Whole-cell proteome of bloodstream-form Trypanosoma brucei 2T1 cells carrying an uninduced SkpZ RNAi construct (1 to 210 of 3572)

Bloodstream-form Trypanosoma brucei, the mammalian-infective stage of the African sleeping sickness parasite, were grown in culture. The cells carry a tetracycline-inducible hairpin RNAi construct against SkpZ, a divergent Skp1 paralog that associates with the deubiquitinase TbUsp7 and the tetratricopeptide-repeat protein TbTpr86. This page covers cells grown without tetracycline, so the knockdown was not switched on. Whole cells were lysed in SDS, separated by gel electrophoresis into slices and analysed by mass spectrometry.

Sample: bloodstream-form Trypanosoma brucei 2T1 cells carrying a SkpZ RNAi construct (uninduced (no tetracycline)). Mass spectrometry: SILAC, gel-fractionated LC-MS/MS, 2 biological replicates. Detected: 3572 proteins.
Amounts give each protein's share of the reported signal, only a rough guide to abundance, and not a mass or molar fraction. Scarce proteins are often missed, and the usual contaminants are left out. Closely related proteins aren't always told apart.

| gene | name | abundance (%) |
| --- | --- | --- |
| Tb927.1.2390 | beta tubulin | 6.4 |
| Tb927.1.2400 | alpha tubulin | 6.3 |
| Tb927.10.5620 | fructose-bisphosphate aldolase, glycosomal | 4.8 |
| Tb927.6.4280 | glyceraldehyde 3-phosphate dehydrogenase, glycosomal | 3.7 |
| Tb927.10.2110 | elongation factor 1-alpha | 2.7 |
| Tb927.10.2010 | hexokinase | 2.4 |
| Tb927.3.3270 | ATP-dependent 6-phosphofructokinase, glycosomal | 1.9 |
| Tb927.9.12630 | glycerol kinase, glycosomal | 1.8 |
| Tb927.10.2890 | enolase | 1.7 |
| Tb927.10.10960 | heat shock protein, putative | 1.5 |
| Tb927.8.3530 | glycerol-3-phosphate dehydrogenase | 1.3 |
| Tb11.v5.1035 | heat shock protein 70 (hsp70), putative | 1.1 |
| Tb927.10.4570 | elongation factor 2 | 1.1 |
| Tb927.9.6290 | arginine kinase | 0.94 |
| Tb927.10.14140 | pyruvate kinase 1 | 0.84 |
| Tb927.10.6510 | chaperonin HSP60, mitochondrial precursor | 0.79 |
| Tb927.10.6050 | clathrin heavy chain | 0.76 |
| Tb927.10.10590 | histone H2B, putative | 0.71 |
| Tb927.5.4260 | histone H4, putative | 0.7 |
| Tb927.11.5520 | triosephosphate isomerase | 0.68 |
| Tb927.4.1300 | amidinotransferase, putative | 0.57 |
| Tb927.3.4330 | Paraflagellar rod protein 1-5 | 0.56 |
| Tb927.1.700 | phosphoglycerate kinase | 0.54 |
| Tb927.8.5010 | Paraflagellar rod protein 2-5 | 0.53 |
| Tb927.1.2550 | histone H3, putative | 0.51 |
| Tb927.5.1220 | hypothetical protein, conserved | 0.51 |
| Tb927.11.880 | cyclophilin a | 0.5 |
| Tb927.10.10280 | microtubule-associated protein, putative | 0.49 |
| Tb927.9.11580 | glycosomal membrane protein | 0.48 |
| Tb927.7.2940 | histone H2A, putative | 0.45 |
| Tb927.11.7510 | luminal binding protein 1 (BiP), putative | 0.44 |
| Tb927.8.7410 | calreticulin, putative | 0.41 |
| Tb927.11.16130 | nucleoside diphosphate kinase | 0.39 |
| Tb927.10.5810 | The ARF-like 2 binding protein BART, putative | 0.36 |
| Tb927.9.5860 | tryparedoxin peroxidase | 0.35 |
| Tb11.v5.1062 | chaperone protein DnaJ, putative | 0.35 |
| Tb927.10.3990 |  | 0.33 |
| Tb927.10.12710 | heat shock protein 110, putative | 0.33 |
| Tb927.6.3800 | heat shock 70 kDa protein, mitochondrial precursor, putative | 0.29 |
| Tb927.11.13190 | elongation factor 1 gamma, putative | 0.29 |
| Tb927.11.17000 | AIR9-like protein | 0.29 |
| Tb927.9.4680 | Eukaryotic initiation factor 4A-1 | 0.28 |
| Tb927.10.8230 | protein disulfide isomerase 2 | 0.27 |
| Tb927.11.9590 | S-adenosylhomocysteine hydrolase, putative | 0.26 |
| Tb927.11.13500 |  | 0.26 |
| Tb927.3.3780 | tryparedoxin 1a, putative | 0.26 |
| Tb927.9.2470 | nucleolar protein | 0.26 |
| Tb927.9.12650 | ubiquitin-activating enzyme E1, putative | 0.25 |
| Tb927.11.11370 | receptor for activated C kinase 1 | 0.25 |
| Tb927.8.1990 | peroxidoxin | 0.25 |
| Tb927.5.1210 | short-chain dehydrogenase, putative | 0.24 |
| Tb927.1.120 | retrotransposon hot spot protein 4 (RHS4), putative | 0.24 |
| Tb927.4.3590 | translation elongation factor 1-beta, putative | 0.24 |
| Tb927.8.4430 | uridine phosphorylase | 0.23 |
| Tb927.11.13007 | ubiquitin-60S ribosomal protein L40 | 0.23 |
| Tb927.4.2030 | DNA/RNA-binding protein Alba 4 | 0.22 |
| Tb927.10.16100 | FK506-binding protein (FKBP)-type peptidyl-prolyl isomerase, putative | 0.21 |
| Tb927.10.6880 | glyceraldehyde 3-phosphate dehydrogenase, cytosolic | 0.21 |
| Tb927.9.8880 | actin B | 0.21 |
| Tb927.10.11300 | paraflagellar rod component, putative | 0.2 |
| Tb927.1.3830 | glucose-6-phosphate isomerase, glycosomal | 0.2 |
| Tb10.v4.0168 | variant surface glycoprotein (VSG, pseudogene), putative | 0.19 |
| Tb927.11.2650 | heat shock protein 84, putative | 0.19 |
| Tb927.8.8330 | cysteine peptidase, putative | 0.19 |
| Tb927.11.6870 | 14-3-3 protein 2 | 0.18 |
| Tb927.10.2020 | hexokinase | 0.18 |
| Tb927.8.1870 | Golgi/lysosome glycoprotein 1 | 0.18 |
| Tb927.2.5980 | chaperone protein ClpB1, putative | 0.18 |
| Tb927.7.1340 | 10 kDa heat shock protein, putative | 0.17 |
| Tb927.11.3600 | 40S ribosomal protein S4, putative | 0.17 |
| Tb927.3.3450 | ADP-ribosylation factor-like protein 3, putative | 0.17 |
| Tb927.10.3210 | delta-1-pyrroline-5-carboxylate dehydrogenase, putative | 0.17 |
| Tb927.10.15760 | hypothetical protein, conserved | 0.17 |
| Tb927.11.3250 | dynein heavy chain, putative | 0.16 |
| Tb927.10.2440 | Metacaspase-4 | 0.16 |
| Tb927.6.2790 | L-threonine 3-dehydrogenase | 0.16 |
| Tb927.10.16120 | inosine-5-monophosphate dehydrogenase | 0.16 |
| Tb927.11.2610 | hypothetical protein, conserved | 0.16 |
| Tb927.3.2960 | inosine-adenosine-guanosine-nucleosidehydrolase | 0.16 |
| Tb927.2.4330 | paraflagellar rod protein 5, putative | 0.16 |
| Tb927.1.3950 | alanine aminotransferase | 0.16 |
| Tb927.3.1120 | GTP-binding nuclear protein rtb2, putative | 0.16 |
| Tb927.9.13740 | ADP-ribosylation factor, putative | 0.16 |
| Tb927.11.4700 | prostaglandin f synthase | 0.15 |
| Tb927.10.7090 | Alternative oxidase, mitochondrial | 0.15 |
| Tb927.10.9570 | paraflagellar rod component, putative | 0.15 |
| Tb927.8.5460 | Flagellar calcium-binding 44 kDa protein | 0.15 |
| Tb927.3.5050 | 60S ribosomal protein L4 | 0.15 |
| Tb927.7.3550 | cytoskeleton associated protein, putative | 0.15 |
| Tb927.11.11680 | 2-oxoglutarate dehydrogenase E2 component, putative | 0.14 |
| Tb927.9.10770 | polyadenylate-binding protein 2 | 0.14 |
| Tb927.3.930 | dynein heavy chain, putative | 0.14 |
| Tb927.11.9530 | 14-3-3 protein 1 | 0.14 |
| Tb927.7.4520 | Thioredoxin-like, putative | 0.14 |
| Tb11.v5.0501 | 40S ribosomal protein S3A, putative | 0.14 |
| Tb927.11.11520 | glycosomal membrane protein | 0.14 |
| Tb927.8.890 | Ras-related protein Rab1A | 0.14 |
| Tb927.4.2740 | p25-alpha, putative | 0.14 |
| Tb927.9.10230 | Co-chaperone protein P23 | 0.14 |
| Tb927.3.4070 | Pyruvate transporter, putative | 0.14 |
| Tb927.2.4210 | Phosphoenolpyruvate carboxykinase | 0.13 |
| Tb927.5.1810 | lysosomal/endosomal membrane protein p67 | 0.13 |
| Tb927.11.11980 | cytoskeleton-associated protein 15 | 0.13 |
| Tb927.11.11250 | cytosolic malate dehydrogenase | 0.13 |
| ENCR | Putative enoyl-CoA reductase | 0.13 |
| Tb927.9.7520 | hypothetical protein, conserved | 0.12 |
| Tb927.10.540 | ATP-dependent RNA helicase SUB2, putative | 0.12 |
| Tb927.9.13380 | Autophagy-related protein 24 | 0.12 |
| Tb927.10.5770 | Valosin-containing protein | 0.12 |
| Tb927.8.6390 | lysophospholipase, putative | 0.12 |
| Tb927.8.6060 | 2-amino-3-ketobutyrate coenzyme A ligase | 0.12 |
| Tb11.v5.0713 | retrotransposon hot spot (RHS) protein, putative | 0.12 |
| Tb927.10.1560 | Nucleolar protein 91 | 0.12 |
| Tb927.10.14500 | hypothetical protein, conserved | 0.12 |
| Tb927.11.3650 | adenylosuccinate synthetase, putative | 0.12 |
| Tb927.11.14020 | nuclear RNA binding domain 2 | 0.12 |
| Tb927.10.7410 | succinyl-CoA ligase | 0.12 |
| Tb927.9.15170 | 60S ribosomal protein L5, putative | 0.12 |
| Tb927.2.2520 | Mitochondrial outer membrane protein porin 2 | 0.12 |
| Tb927.3.1380 | ATP synthase subunit beta, mitochondrial | 0.12 |
| Tb927.11.3570 | metallo-peptidase, Clan MA(E) Family M1 | 0.12 |
| Tb11.1380 | Uncharacterized protein | 0.11 |
| Tb927.11.16730 | dihydrolipoyl dehydrogenase | 0.11 |
| Tb927.9.3990 | ribosomal protein S7, putative | 0.11 |
| Tb927.5.1090 | threonyl-tRNA synthetase, putative | 0.11 |
| Tb927.7.1300 | protein disulfide isomerase, putative | 0.11 |
| Tb927.6.5070 | hypothetical protein, conserved | 0.11 |
| Tb927.11.900 | isocitrate dehydrogenase, putative | 0.11 |
| Tb927.11.1900 | T-complex protein 1, beta subunit, putative | 0.11 |
| Tb927.8.2070 | Present in the outer mitochondrial membrane proteome 39-1 | 0.11 |
| Tb927.9.5900 | glutamate dehydrogenase | 0.11 |
| Tb927.10.10140 | paraflagellar rod component, putative | 0.11 |
| Tb927.5.1000 | ubiquitin-conjugating enzyme E2, putative | 0.11 |
| Tb927.11.6590 | metallo-peptidase, Clan MF, Family M17 | 0.11 |
| Tb927.3.3580 | heat shock protein 90, putative | 0.11 |
| Tb927.6.4140 | paraflagellar rod component, putative | 0.11 |
| Tb927.2.100 | retrotransposon hot spot protein 1 (RHS1), putative | 0.1 |
| Tb927.5.3400 | calcium-translocating P-type ATPase | 0.1 |
| Tb927.9.6070 | 40S ribosomal protein S3, putative | 0.1 |
| Tb927.8.6110 | 3-hydroxy-3-methylglutaryl-CoA synthase, putative | 0.1 |
| Tb927.11.10910 | 40S ribosomal protein SA, putative | 0.1 |
| Tb927.11.2060 | 60S acidic ribosomal protein P0, putative | 0.1 |
| Tb927.5.2940 | stress-induced protein sti1, putative | 0.1 |
| Tb927.10.14710 | 40S ribosomal protein S2, putative | 0.099 |
| Tb927.9.4210 | fatty acyl CoA synthetase 3 | 0.099 |
| Tb927.4.2080 | Coiled-coil and C2 domain-containing protein | 0.099 |
| Tb927.10.5340 | 40S ribosomal protein S18, putative | 0.098 |
| Tb927.11.7560 | Component of motile flagella 15 | 0.098 |
| Tb927.7.7430 | ATP synthase F1, alpha subunit | 0.097 |
| Tb927.2.340 | retrotransposon hot spot protein 4 (RHS4), putative | 0.097 |
| Tb927.3.1010 | hypothetical protein, conserved | 0.097 |
| Tb927.11.550 | Suppressor of clathrin deficiency 6, putative | 0.096 |
| Tb927.1.4310 | Flagellum attachment zone protein 2 | 0.095 |
| Tb927.10.3660 | aspartate aminotransferase | 0.095 |
| Tb927.6.980 | cysteine peptidase, Clan CA, family C1, Cathepsin L-like | 0.095 |
| Tb927.10.1170 | intraflagellar transport protein 172 | 0.095 |
| Tb927.11.8970 | ribose 5-phosphate isomerase, putative | 0.094 |
| Tb927.10.1100 | 60S ribosomal protein L9, putative | 0.093 |
| Tb927.10.12820 | hypothetical protein, conserved | 0.092 |
| Tb927.10.5840 | translation elongation factor 1-beta, putative | 0.091 |
| Tb927.7.7040 | methylthioadenosine phosphorylase, putative | 0.091 |
| Tb927.7.2650 | hypothetical protein, conserved | 0.088 |
| Tb927.11.4610 | protein kinase A regulatory subunit | 0.088 |
| Tb927.2.5160 | chaperone protein DnaJ, putative | 0.087 |
| Tb927.8.2540 | 3-ketoacyl-CoA thiolase | 0.085 |
| Tb927.11.2430 | Cytoplasmic dynein 2 heavy chain (DYNC2H2), putative | 0.085 |
| Tb927.10.12700 | pyruvate dehydrogenase E1 alpha subunit, putative | 0.085 |
| Tb927.10.8440 | glucose transporter 1B | 0.084 |
| Tb927.11.1430 | Component of motile flagella 2 | 0.083 |
| Tb927.11.9710 | 60S ribosomal protein L10a, putative | 0.083 |
| Tb927.7.1110 | asparagine synthetase a, putative | 0.083 |
| Tb927.10.10390 | trypanothione reductase | 0.083 |
| Tb927.4.560 | Cytoplasmic dynein 2 heavy chain (DYNC2H1), putative | 0.082 |
| Tb927.2.380 | retrotransposon hot spot protein 2 (RHS2), putative | 0.082 |
| Tb927.5.1160 | Degradation arginine-rich protein for mis-folding, putative | 0.081 |
| Tb927.2.4590 | branched-chain amino acid aminotransferase, putative | 0.081 |
| Tb927.10.3260 | Long-chain-fatty-acid--CoA ligase 5 (EC 6.2.1.3) (Long-chain acyl-CoA synthetase 5) (LACS 5), putative | 0.081 |
| Tb927.8.1550 | paraflagellar rod component, putative | 0.08 |
| Tb10.v4.0052 | microtubule-associated protein 2 | 0.08 |
| Tb927.1.2100 | Calpain-like protein 1.1 | 0.08 |
| Tb927.10.12890 | bifunctional aminoacyl-tRNA synthetase, putative | 0.08 |
| Tb927.10.3710 | proteasome activator protein PA26 | 0.079 |
| Tb927.10.7930 | 2,3-bisphosphoglycerate-independent phosphoglycerate mutase | 0.078 |
| Tb927.4.1800 | Mitochondrial ribosomal protein L3 | 0.078 |
| Tb927.11.7380 | glycerol-3-phosphate dehydrogenase (FAD-dependent), mitochondrial | 0.078 |
| Tb927.3.2230 | succinyl-CoA synthetase alpha subunit, putative | 0.077 |
| Tb927.9.13920 | kinetoplastid membrane protein 11-1 | 0.077 |
| Tb927.7.1050 | 40S ribosomal protein S16, putative | 0.076 |
| Tb927.11.1090 | calpain-like protein, putative | 0.076 |
| Tb927.5.1460 | Possible lysine decarboxylase, putative | 0.075 |
| Tb927.11.11010 | hypothetical protein, conserved | 0.075 |
| FAZ1 | Flagellar attachment zone protein 1 | 0.075 |
| Tb927.10.2640 | intraflagellar transport protein 81 | 0.074 |
| Tb927.3.1790 | pyruvate dehydrogenase E1 beta subunit, putative | 0.073 |
| Tb927.10.14840 | Mitochondrial ADP/ATP carrier protein 5a | 0.073 |
| Tb927.10.14160 | Aquaglyceroporin 3 | 0.073 |
| Tb927.11.14130 | ribosomal protein L18, putative | 0.072 |
| Tb927.8.1110 | 40S ribosomal protein S9, putative | 0.072 |
| Tb927.11.9980 | 2-oxoglutarate dehydrogenase E1 component, putative | 0.072 |
| Tb927.11.11690 | Vacuolar proton pump subunit B, putative | 0.072 |
| Tb927.11.760 | protein phosphatase 2C, putative | 0.072 |
| Tb927.11.1450 | 2-oxoglutarate dehydrogenase E1 component, putative | 0.071 |
| GSK3 | Glycogen synthase kinase 3 | 0.071 |
| Tb927.4.2450 | protein disulfide isomerase 1 | 0.07 |
| Tb927.10.10850 | Protein argonaute-1 | 0.07 |
| Tb927.5.1110 | 60S ribosomal protein L8, putative | 0.069 |
| Tb927.8.2640 | ubiquitin-activating enzyme E1, putative | 0.069 |
| Tb927.9.8420 | QM-like protein | 0.069 |
| Tb927.3.4720 | dynamin-1-like protein | 0.068 |
| Tb927.10.12510 | P-type H+-ATPase, putative | 0.068 |

Glycolytic enzymes stand out near the top: aldolase, glycosomal GAPDH, hexokinase, phosphofructokinase, glycerol kinase and glycerol-3-phosphate dehydrogenase. Many of these work inside glycosomes, which fits the bloodstream form's near-total reliance on glycolysis for energy. Tubulins and paraflagellar rod proteins are also prominent, reflecting the parasite's microtubule cytoskeleton and flagellum.